PF3D7_0721100 Uncharacterized protein, Plasmodium falciparum [Q8IBP0]

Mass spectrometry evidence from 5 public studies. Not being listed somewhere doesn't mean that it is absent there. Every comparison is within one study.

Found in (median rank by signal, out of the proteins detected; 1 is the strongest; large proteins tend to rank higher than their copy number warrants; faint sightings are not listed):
cultured cells | no. 250 of 3500 (3 studies, 220 to 620)
gametocytes | no. 370 of 4300 (1 study)
asexual blood stage (Plasmodium falciparum with Homo sapiens) | no. 440 of 5900 (1 study)
cultured cells (Plasmodium falciparum with Homo sapiens) | no. 930 of 2500 (1 study)

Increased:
Plasmodium falciparum gametocytes in cultured human red blood cells | GD1 knockout vs wild type, day 3 | 1.8x (n=5)